## Proteome of micro-sized human red blood cell ghosts loaded with indocyanine green (1 to 273 of 547)

Human red blood cells were emptied of most of their contents to make membrane 'ghosts', which were engineered into micrometre-sized particles loaded with indocyanine green, a near-infrared dye used in imaging and phototherapy. Such erythrocyte-derived carriers are being developed for drug delivery. Whether they keep the membrane and cytoskeletal proteins that give red cells their mechanical strength and help them avoid immune clearance is a key question for these materials.

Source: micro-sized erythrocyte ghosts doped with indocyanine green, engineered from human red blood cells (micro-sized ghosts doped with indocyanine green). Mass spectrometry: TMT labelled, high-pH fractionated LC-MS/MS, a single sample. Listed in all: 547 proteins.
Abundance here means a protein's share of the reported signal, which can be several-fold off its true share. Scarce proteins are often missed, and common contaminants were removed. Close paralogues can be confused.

1. SPTA1 (Spectrin alpha chain, erythrocytic 1) | 180000 ppm
2. SPTB (Spectrin beta chain, erythrocytic) | 150000 ppm
3. ANK1 (Ankyrin-1) | 75000 ppm
4. EPB41 (EPB41 protein) | 50000 ppm
5. ACTB (Actin, cytoplasmic 1) | 24000 ppm
6. TPM1 (Tropomyosin 1 (Alpha), isoform CRA_m) | 21000 ppm
7. PRDX2 (Peroxiredoxin-2) | 19000 ppm
8. TPM3 (Tropomyosin alpha-3 chain) | 19000 ppm
9. MYH9 (Myosin-9) | 18000 ppm
10. SLC4A1 (Band 3 anion transport protein) | 15000 ppm
11. ADD2 (Beta-adducin) | 11000 ppm
12. GAPDH (Glyceraldehyde-3-phosphate dehydrogenase) | 10000 ppm
13. TMOD1 (Tropomodulin-1) | 10000 ppm
14. VCP (Transitional endoplasmic reticulum ATPase) | 9900 ppm
15. FLNA (Filamin-A) | 9600 ppm
16. EPB42 (Protein 4.2) | 9300 ppm
17. FLOT2 (Flotillin-2) | 8900 ppm
18. FLOT1 (Flotillin-1) | 7700 ppm
19. DMTN (Dematin) | 7200 ppm
20. TLN1 (Talin-1) | 6800 ppm
21. MPP1 (55 kDa erythrocyte membrane protein) | 6400 ppm
22. ADD1 (Alpha-adducin) | 5800 ppm
23. HBD (Hemoglobin subunit delta) | 5200 ppm
24. THBS1 (Thrombospondin-1) | 4800 ppm
25. STOM (Stomatin) | 4700 ppm
26. PPBP (Platelet basic protein) | 4700 ppm
27. FGA (Fibrinogen alpha chain) | 4500 ppm
28. SLC2A1 (Solute carrier family 2, facilitated glucose transporter member 1) | 4300 ppm
29. ALDOA (Fructose-bisphosphate aldolase) | 4100 ppm
30. HSPA5 (Endoplasmic reticulum chaperone BiP) | 3600 ppm
31. CA1 (Carbonic anhydrase 1) | 3400 ppm
32. PDIA3 (Protein disulfide-isomerase A3) | 3300 ppm
33. P4HB (Protein disulfide-isomerase) | 3200 ppm
34. STIP1 (Stress-induced-phosphoprotein 1) | 3100 ppm
35. PSME1 (Proteasome activator complex subunit 1) | 3100 ppm
36. BSG (Basigin) | 3000 ppm
37. ITGA2B (Integrin alpha-IIb) | 2800 ppm
38. HSPA8 (Heat shock cognate 71 kDa protein) | 2700 ppm
39. LDHB (L-lactate dehydrogenase B chain) | 2700 ppm
40. AGO2 (Protein argonaute-2) | 2600 ppm
41. CD59 (CD59 glycoprotein) | 2500 ppm
42. FGB (Fibrinogen beta chain) | 2500 ppm
43. MSN (Moesin) | 2500 ppm
44. ATP2B4 (Plasma membrane calcium-transporting ATPase 4) | 2400 ppm
45. TPM4 (Tropomyosin alpha-4 chain) | 2400 ppm
46. CAST (Calpastatin) | 2400 ppm
47. S100A9 (Protein S100-A9) | 2300 ppm
48. ITGB3 (Integrin beta-3) | 2300 ppm
49. ST13 (Hsc70-interacting protein) | 2200 ppm
50. RAP1B (Ras-related protein Rap-1b) | 2100 ppm
51. HSP90AA1 (Heat shock protein HSP 90-alpha) | 2100 ppm
52. CCT8 (T-complex protein 1 subunit theta) | 2100 ppm
53. ACLY (ATP-citrate synthase) | 2100 ppm
54. PF4 (Platelet factor 4) | 2100 ppm
55. TALDO1 (Transaldolase) | 2100 ppm
56. PRDX1 (Peroxiredoxin-1) | 2000 ppm
57. FGG (Fibrinogen gamma chain) | 2000 ppm
58. MPO (Myeloperoxidase) | 2000 ppm
59. SOD1 (Superoxide dismutase [Cu-Zn]) | 1900 ppm
60. MYL6 (Myosin light polypeptide 6) | 1900 ppm
61. ERMAP (Erythroid membrane-associated protein) | 1800 ppm
62. SNCA (Alpha-synuclein) | 1800 ppm
63. YWHAZ (14-3-3 protein zeta/delta) | 1800 ppm
64. LYZ (Lysozyme C) | 1700 ppm
65. GYPC (Glycophorin-C) | 1700 ppm
66. BPGM (Bisphosphoglycerate mutase) | 1600 ppm
67. GANAB (Neutral alpha-glucosidase AB) | 1600 ppm
68. CLTA (Clathrin light chain A) | 1600 ppm
69. LGALS3 (Galectin-3) | 1600 ppm
70. RPS27A (Ubiquitin-40S ribosomal protein S27a) | 1600 ppm
71. CD44 (CD44 antigen) | 1500 ppm
72. H2AC11 (Histone H2A type 1) | 1500 ppm
73. NSFL1C (NSFL1 cofactor p47) | 1500 ppm
74. PIP4K2A (Phosphatidylinositol 5-phosphate 4-kinase type-2 alpha) | 1500 ppm
75. ALAD (Delta-aminolevulinic acid dehydratase) | 1500 ppm
76. CCT3 (T-complex protein 1 subunit gamma) | 1400 ppm
77. CCT2 (T-complex protein 1 subunit beta) | 1400 ppm
78. CTSG (Cathepsin G) | 1400 ppm
79. CLTC (Clathrin heavy chain) | 1300 ppm
80. SH3BGRL (Adapter SH3BGRL) | 1300 ppm
81. COX4I1 (Cytochrome c oxidase subunit 4 isoform 1, mitochondrial) | 1300 ppm
82. CALM2 (Calmodulin-2) | 1300 ppm
83. TCP1 (T-complex protein 1 subunit alpha) | 1300 ppm
84. YWHAG (14-3-3 protein gamma) | 1300 ppm
85. PSMA1 (Proteasome subunit alpha type-1) | 1200 ppm
86. ENDOD1 (Endonuclease domain-containing 1 protein) | 1200 ppm
87. RNASE3 (Eosinophil cationic protein) | 1200 ppm
88. CCT6A (T-complex protein 1 subunit zeta) | 1200 ppm
89. APOA1 (Apolipoprotein A-I) | 1200 ppm
90. BLVRB (Flavin reductase (NADPH)) | 1100 ppm
91. ATP5F1A (ATP synthase F(1) complex subunit alpha, mitochondrial) | 1100 ppm
92. PRKCSH (Glucosidase 2 subunit beta) | 1100 ppm
93. GLIPR2 (Golgi-associated plant pathogenesis-related protein 1) | 1100 ppm
94. CAMP (Cathelicidin antimicrobial peptide) | 1100 ppm
95. PSMA7 (Proteasome subunit alpha type-7) | 1100 ppm
96. S100A8 (Protein S100-A8) | 1100 ppm
97. CALR (Calreticulin) | 1000 ppm
98. GNG5 (Guanine nucleotide-binding protein G(I)/G(S)/G(O) subunit gamma-5) | 1000 ppm
99. CCT5 (T-complex protein 1 subunit epsilon) | 1000 ppm
100. ACTC1 (Actin, alpha cardiac muscle 1) | 1000 ppm
101. RHCE (Blood group Rh(CE) polypeptide) | 990 ppm
102. ALDH1A1 (Aldehyde dehydrogenase 1A1) | 960 ppm
103. MMRN1 (Multimerin-1) | 960 ppm
104. PSMC2 (26S proteasome regulatory subunit 7) | 950 ppm
105. YWHAB (14-3-3 protein beta/alpha) | 940 ppm
106. PSMA5 (Proteasome subunit alpha type-5) | 940 ppm
107. HSP90B1 (Endoplasmin) | 930 ppm
108. CAP1 (Adenylyl cyclase-associated protein 1) | 910 ppm
109. PNP (Purine nucleoside phosphorylase) | 900 ppm
110. PPIB (Peptidyl-prolyl cis-trans isomerase B) | 900 ppm
111. RAC1 (Ras-related C3 botulinum toxin substrate 1) | 900 ppm
112. PSMA2 (Proteasome subunit alpha type-2) | 890 ppm
113. H2AZ1 (Histone H2A.Z) | 880 ppm
114. ERP44 (Endoplasmic reticulum resident protein 44) | 880 ppm
115. S100A6 (Protein S100-A6) | 880 ppm
116. HSPD1 (60 kDa heat shock protein, mitochondrial) | 840 ppm
117. CNP (2',3'-cyclic-nucleotide 3'-phosphodiesterase) | 840 ppm
118. GYPA (Glycophorin-A) | 830 ppm
119. GNG2 (Guanine nucleotide-binding protein subunit gamma) | 820 ppm
120. YWHAE (14-3-3 protein epsilon) | 820 ppm
121. RDX (Radixin) | 810 ppm
122. CISD2 (CDGSH iron-sulfur domain-containing protein 2) | 800 ppm
123. KRAS (GTPase KRas) | 790 ppm
124. GSN (Gelsolin) | 780 ppm
125. APEH (Acylamino-acid-releasing enzyme) | 780 ppm
126. GNAI2 (Guanine nucleotide-binding protein G(i) subunit alpha-2) | 770 ppm
127. METTL7A (Methyltransferase-like protein 7A) | 770 ppm
128. CDC42 (Cell division control protein 42 homolog) | 750 ppm
129. B2M (Beta-2-microglobulin) | 730 ppm
130. ENO1 (Alpha-enolase) | 710 ppm
131. DDI2 (Protein DDI1 homolog 2) | 700 ppm
132. PSMD11 (26S proteasome non-ATPase regulatory subunit 11) | 690 ppm
133. HSPA1B (Heat shock 70 kDa protein 1B) | 690 ppm
134. CD47 (Leukocyte surface antigen CD47) | 680 ppm
135. A0A2R8Y7X9 (GLOBIN domain-containing protein) | 680 ppm
136. ABCC4 (ATP-binding cassette sub-family C member 4) | 680 ppm
137. ACTN1 (Alpha-actinin-1) | 650 ppm
138. K7N7A8 (DUF4205 domain-containing protein) | 640 ppm
139. HSPA4 (Heat shock 70 kDa protein 4) | 640 ppm
140. NPTN (Neuroplastin) | 630 ppm
141. EPX (Eosinophil peroxidase) | 630 ppm
142. VCL (Vinculin) | 620 ppm
143. BPI (Bactericidal permeability-increasing protein) | 610 ppm
144. RAP2B (Ras-related protein Rap-2b) | 610 ppm
145. GNB2 (Guanine nucleotide-binding protein G(I)/G(S)/G(T) subunit beta-2) | 600 ppm
146. CAPN5 (Calpain-5) | 590 ppm
147. RALA (Ras-related protein Ral-A) | 590 ppm
148. HLA-A (HLA class I histocompatibility antigen, A alpha chain) | 590 ppm
149. SVIP (Small VCP/p97-interacting protein) | 590 ppm
150. REEP5 (Receptor expression-enhancing protein 5) | 580 ppm
151. TMED10 (Transmembrane emp24 domain-containing protein 10) | 580 ppm
152. IGHG1 (Immunoglobulin heavy constant gamma 1) | 570 ppm
153. CCT4 (T-complex protein 1 subunit delta) | 570 ppm
154. RAD23A (UV excision repair protein RAD23 homolog A) | 560 ppm
155. VAPA (Vesicle-associated membrane protein-associated protein A) | 560 ppm
156. GNA13 (Guanine nucleotide-binding protein subunit alpha-13) | 560 ppm
157. PSMB6 (Proteasome subunit beta type-6) | 550 ppm
158. SLC2A14 (Solute carrier family 2, facilitated glucose transporter member 14) | 540 ppm
159. TUBB (Tubulin beta chain) | 540 ppm
160. TUBA4A (Tubulin alpha-4A chain) | 540 ppm
161. HP (Haptoglobin) | 540 ppm
162. UGGT1 (UDP-glucose:glycoprotein glucosyltransferase 1) | 530 ppm
163. ABCB6 (ATP-binding cassette sub-family B member 6) | 530 ppm
164. SACM1L (Phosphatidylinositol-3-phosphatase SAC1) | 530 ppm
165. CAND1 (Cullin-associated NEDD8-dissociated protein 1) | 530 ppm
166. PRTN3 (Myeloblastin) | 530 ppm
167. PSMD9 (26S proteasome non-ATPase regulatory subunit 9) | 520 ppm
168. ALDH16A1 (Aldehyde dehydrogenase family 16 member A1) | 520 ppm
169. PSMD1 (26S proteasome non-ATPase regulatory subunit 1) | 510 ppm
170. ATP1A1 (Sodium/potassium-transporting ATPase subunit alpha-1) | 510 ppm
171. ERP29 (Endoplasmic reticulum resident protein 29) | 500 ppm
172. PECAM1 (Platelet endothelial cell adhesion molecule) | 500 ppm
173. HSPB1 (Heat shock protein beta-1) | 500 ppm
174. CCT7 (T-complex protein 1 subunit eta) | 500 ppm
175. MINPP1 (Multiple inositol polyphosphate phosphatase 1) | 480 ppm
176. MYL4 (Myosin light chain 4) | 480 ppm
177. RPN1 (Dolichyl-diphosphooligosaccharide--protein glycosyltransferase subunit 1) | 470 ppm
178. RAB10 (Ras-related protein Rab-10) | 470 ppm
179. PSMD3 (26S proteasome non-ATPase regulatory subunit 3) | 470 ppm
180. CANX (Calnexin) | 470 ppm
181. GP1BB (Platelet glycoprotein Ib beta chain) | 470 ppm
182. TGM2 (Protein-glutamine gamma-glutamyltransferase 2) | 470 ppm
183. PSME2 (Proteasome activator complex subunit 2) | 470 ppm
184. AHCY (Adenosylhomocysteinase) | 470 ppm
185. PSMC3 (26S proteasome regulatory subunit 6A) | 460 ppm
186. CFL1 (Cofilin-1) | 450 ppm
187. MYL12A (Myosin regulatory light chain 12A) | 450 ppm
188. CD9 (Tetraspanin) | 450 ppm
189. PSMA6 (Proteasome subunit alpha type) | 440 ppm
190. PSMA3 (Proteasome subunit alpha type-3) | 440 ppm
191. LMAN1 (Protein ERGIC-53) | 440 ppm
192. COX5B (Cytochrome c oxidase subunit 5B, mitochondrial) | 430 ppm
193. DERA (Deoxyribose-phosphate aldolase) | 420 ppm
194. BCAM (Basal cell adhesion molecule) | 420 ppm
195. H2BC13 (Histone H2B type 1-L) | 420 ppm
196. PSMA4 (Proteasome subunit alpha type-4) | 410 ppm
197. PFKL (ATP-dependent 6-phosphofructokinase, liver type) | 410 ppm
198. RTN4 (Reticulon-4) | 410 ppm
199. ATP5F1B (ATP synthase F(1) complex subunit beta, mitochondrial) | 410 ppm
200. NAP1L4 (Nucleosome assembly protein 1-like 4) | 410 ppm
201. PSMD6 (26S proteasome non-ATPase regulatory subunit 6) | 410 ppm
202. RAB35 (Ras-related protein Rab-35) | 410 ppm
203. PSMB7 (Proteasome subunit beta type-7) | 400 ppm
204. AP2B1 (AP-2 complex subunit beta) | 400 ppm
205. DIAPH1 (Protein diaphanous homolog 1) | 400 ppm
206. KPNB1 (Importin subunit beta-1) | 400 ppm
207. PSMB5 (Proteasome subunit beta type-5) | 390 ppm
208. ITGB2 (Integrin beta) | 390 ppm
209. DAAM1 (Disheveled-associated activator of morphogenesis 1) | 390 ppm
210. ICAM4 (Intercellular adhesion molecule 4) | 380 ppm
211. GNB1 (Guanine nucleotide-binding protein G(I)/G(S)/G(T) subunit beta-1) | 380 ppm
212. F11R (Junctional adhesion molecule A) | 380 ppm
213. AP2M1 (AP-2 complex subunit mu) | 370 ppm
214. AP2A1 (AP-2 complex subunit alpha-1) | 370 ppm
215. CD58 (Lymphocyte function-associated antigen 3) | 360 ppm
216. TPP2 (Tripeptidyl-peptidase 2) | 360 ppm
217. RUVBL1 (RuvB-like 1) | 360 ppm
218. CLTB (Clathrin light chain B) | 360 ppm
219. CAPN1 (Calpain-1 catalytic subunit) | 350 ppm
220. PIEZO1 (Piezo-type mechanosensitive ion channel component 1) | 350 ppm
221. IGLC2 (Immunoglobulin lambda constant 2) | 350 ppm
222. PSMB1 (Proteasome subunit beta type-1) | 350 ppm
223. IGHM (Immunoglobulin heavy constant mu) | 340 ppm
224. RHOA (Transforming protein RhoA) | 340 ppm
225. PSMC4 (26S proteasome regulatory subunit 6B) | 340 ppm
226. EZR (Ezrin) | 330 ppm
227. GNAS (Guanine nucleotide-binding protein G(s) subunit alpha isoforms XLas) | 320 ppm
228. RUVBL2 (RuvB-like 2) | 320 ppm
229. LIMS1 (LIM and senescent cell antigen-like-containing domain protein 1) | 320 ppm
230. COPS3 (COP9 signalosome complex subunit 3) | 320 ppm
231. ABCG2 (Broad substrate specificity ATP-binding cassette transporter ABCG2) | 320 ppm
232. TXNDC5 (Thioredoxin domain-containing protein 5) | 310 ppm
233. TMED9 (Transmembrane emp24 domain-containing protein 9) | 310 ppm
234. RAB8A (Ras-related protein Rab-8A) | 310 ppm
235. RAP1A (Ras-related protein Rap-1A) | 310 ppm
236. PRDX6 (Peroxiredoxin-6) | 310 ppm
237. MPIG6B (Megakaryocyte and platelet inhibitory receptor G6b) | 310 ppm
238. BCAP31 (B-cell receptor-associated protein 31) | 300 ppm
239. USP5 (Ubiquitin carboxyl-terminal hydrolase 5) | 300 ppm
240. ELANE (Neutrophil elastase) | 300 ppm
241. KEL (Kell blood group glycoprotein) | 300 ppm
242. ATL3 (Atlastin-3) | 300 ppm
243. PSMB4 (Proteasome subunit beta type-4) | 300 ppm
244. NAPRT (Nicotinate phosphoribosyltransferase) | 290 ppm
245. ATP5PD (ATP synthase peripheral stalk subunit d, mitochondrial) | 290 ppm
246. RNASE2 (Non-secretory ribonuclease) | 290 ppm
247. PSMC1 (26S proteasome regulatory subunit 4) | 290 ppm
248. NCEH1 (Neutral cholesterol ester hydrolase 1) | 290 ppm
249. RNF123 (E3 ubiquitin-protein ligase RNF123) | 280 ppm
250. TUBB1 (Tubulin beta-1 chain) | 280 ppm
251. CCL5 (C-C motif chemokine 5) | 280 ppm
252. HSPE1 (10 kDa heat shock protein, mitochondrial) | 260 ppm
253. PSMD4 (26S proteasome non-ATPase regulatory subunit 4) | 260 ppm
254. CYB5R3 (NADH-cytochrome b5 reductase 3) | 260 ppm
255. SERPINA1 (Alpha-1-antitrypsin) | 250 ppm
256. NNT (NAD(P) transhydrogenase, mitochondrial) | 250 ppm
257. GNAQ (Guanine nucleotide-binding protein G(q) subunit alpha) | 250 ppm
258. ATP2B1 (Plasma membrane calcium-transporting ATPase 1) | 250 ppm
259. COX5A (Cytochrome c oxidase subunit 5A, mitochondrial) | 250 ppm
260. COPS4 (COP9 signalosome complex subunit 4) | 250 ppm
261. PRKACB (cAMP-dependent protein kinase catalytic subunit beta) | 250 ppm
262. SLC25A5 (ADP/ATP translocase 2) | 250 ppm
263. HYOU1 (Hypoxia up-regulated protein 1) | 240 ppm
264. PPP2R1A (Serine/threonine-protein phosphatase 2A 65 kDa regulatory subunit A alpha isoform) | 240 ppm
265. GCLC (Glutamate--cysteine ligase catalytic subunit) | 240 ppm
266. PTPRC (Receptor-type tyrosine-protein phosphatase C) | 240 ppm
267. F5 (Coagulation factor V) | 240 ppm
268. SNAP23 (Synaptosomal-associated protein 23) | 240 ppm
269. CYBRD1 (Plasma membrane ascorbate-dependent reductase CYBRD1) | 230 ppm
270. EHD1 (EH domain-containing protein 1) | 230 ppm
271. PKLR (Pyruvate kinase PKLR) | 230 ppm
272. CHMP1B (Charged multivesicular body protein 1b) | 230 ppm
273. UBAC1 (Ubiquitin-associated domain-containing protein 1) | 230 ppm

The top of the list is the red cell membrane skeleton: spectrin alpha and beta, ankyrin-1, protein 4.1, actin, tropomyosins, adducins, tropomodulin and dematin, with band 3 and protein 4.2 also high. Platelet proteins (thrombospondin-1, platelet basic protein, integrin alpha-IIb, GPIb beta) and plasma fibrinogen point to carryover of platelets and plasma from the blood preparation.